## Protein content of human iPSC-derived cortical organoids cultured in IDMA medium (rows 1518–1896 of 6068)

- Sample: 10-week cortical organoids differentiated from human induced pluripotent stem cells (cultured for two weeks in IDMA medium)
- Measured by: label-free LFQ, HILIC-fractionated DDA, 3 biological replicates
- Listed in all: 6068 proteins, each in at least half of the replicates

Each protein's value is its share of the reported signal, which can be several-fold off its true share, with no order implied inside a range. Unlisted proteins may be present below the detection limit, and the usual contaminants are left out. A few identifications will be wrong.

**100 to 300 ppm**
ABCF1; ABHD16A; ACADM; ACADVL; ACOT9; ACTL6B; ADGRL1; AGAP1; AIMP1; ALDH3A2; AMER2; ANKFY1; ANKMY2; AP1G1; ARFGEF1; ASMTL; ATAD1; ATP1B2; ATP5MG; ATP6AP1; BCKDHA; BPNT1; BSCL2; BSN; CAB39; CAMKK2; CBX1; CCAR1; CHP1.
CIAPIN1; CLIC4; CLINT1; COPS5; CPNE4; CPSF7; CRYZL1; CSK; CUL4B; DAZAP1; DDX23; DHCR7; DIS3L2; DNAJC13; DNAJC8; EEF1B2; EFNB2; EIF3E; EIF3I; EVI5L; EWSR1; EXOC1; FAF2; FBLL1; FBLN1; FEN1; FLII; FN3KRP; FTL.
GABRA3; GBA1; GEMIN5; GNAZ; GNPDA1; GPD2; HBS1L; HDHD2; HMOX2; HNRNPF; HNRNPLL; HSPA13; HTATSF1; IDH3B; IGF2R; ISYNA1; KHDRBS3; KIFAP3; KLHL14; KYAT3; LANCL2; MARK3; MEAK7; MESD; MIA3; MICAL3; MSH2; MTOR; MTX2.
MYG1; NCBP1; NDUFA11; NDUFB10; NDUFB11; NDUFS6; NDUFV2; NECAP1; NMT1; NSUN2; NT5DC2; NTM; NUCB2; NUDT2; NUP133; NUP155; NUP205; PABPC4; PAK1; PAPSS1; PCCB; PCDH10; PCDHGB6; PCYOX1L; PCYT1B; PDCD5; PDCD6; PDHX; PFDN1.
PGRMC2; PHYHIPL; PLPPR4; PLRG1; PMVK; POGZ; POLDIP3; PON2; PPAT; PREPL; PRPF4; PSMB4; PSMD14; PTCD1; PTGES2; PTPRO; QKI; RAB8A; RAB8B; RAPGEF2; RAPH1; RBM12; RBM15; REEP5; RHEB; RIC8A; RIMOC1; RNMT; RPL10.
RPL14; RPL31; RPL35; RPS12; SAP18; SCAI; SCGN; SH3GLB1; SH3PXD2B; SHPK; SIRPA/SIRPB1; SKP1; SLTM; SMARCE1; SMG1; SNRPD3; SON; SRR; STRN4; TAGLN2; TBC1D9B; TBCE; TBR1; TERF2IP; TFAM; THNSL1; THOP1; TIMM50; TM9SF2.
TM9SF4; TMEM30A; TPD52L2; TPT1; TRRAP; U2SURP; UBE2K; UBTF; UGDH; USP39; VDAC3; WASHC5; XPO5; XPOT; YTHDF2.

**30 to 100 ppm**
ABHD10; ACAA1; ACBD3; ACSL1; ACTR10; AFAP1; AGO2; AGRN; AKR7A2; ANXA7; APC; ARFIP2; ARHGAP23; ARHGEF12.
ARID1A; ATCAY; ATG3; ATP13A1; ATP5IF1; ATP5ME; ATP5MK; ATP6V1F; ATXN10; AVL9; BCR; BIN1; BLVRB; BPHL.
BRCC3; CADM1; CADM4; CAMK2A; CHD3; CHERP; CNOT2; CNTNAP2; CPNE2; CRABP1; CRYL1; CTSB; CUL4A; CYB5R1.
CZIB; DAAM1; DCXR; DDX21; DIABLO; DIAPH1; DIS3; DMTN; DRG1; DUSP3; ECPAS; EDIL3; EFL1; EGFR.
EIF1AX/EIF1AY; EIF2A; EPHB2; ETF1; EXOC6B; EXOC8; FAHD1; FAM3C; FDXR; FMC1/LUC7L2; FYN; GALK1; GATD1; GLB1.
GOLGA2; GOLM1; GRK2; HDAC6; HEBP2; HIBCH; HINT2; HNRNPH2; HRAS; HTT; IGF2BP3; ILVBL; IPO9; IQSEC2.
IST1; ITFG1; ITGAV; IVD; LCMT1; LGALSL; LIG3; LMAN2L; LRCH2; LSM6; LSM8; LYPLAL1; MAGED2; MAST1.
MAVS; MCTS1; MOXD1; MRPL37; MTMR1; NCLN; NDUFA5; NDUFAF2; NDUFB1; NF1; NFIA; NGEF; NRXN2; NUDCD3.
NUP160; NUP98; PALMD; PDK1; PDXDC1; PEG10; PELP1; PHF20L1; PHKB; PI4KA; PIP5K1C; PLIN3; PPP1CC; PPP1R8.
PPT1; PRKACA; PRPF40A; PSME2; PTK2; PTPN1; PUM1; RAB21; RAE1; RAP2B; RBSN; RHOG; RHOT1; RIMS1.
RNPEP; RPA3; RPL34; RRAGC; RRAS2; RUSF1; SART1; SBF2; SCUBE1; SCYL1; SEC22B; SEC23B; SEC63; SIRT2.
SLC1A3; SLC25A6; SLC8A1; SLC8A2; SNX27; SNX3; SRP72; SSR4; STUB1; SYT7; TECR; TFG; TMEM65; TMX1.
TMX4; TNPO3; TOM1L2; TPD52; TRA2A; TRIM67; TRMT10C; TSC2; TSC22D2; TWF1; TXNDC17; UBXN7; UFD1; VCPIP1.
VPS11; VPS33B; VPS50; WDR18; ZC3H4; ZEB2; ZNF512B; ZNF638.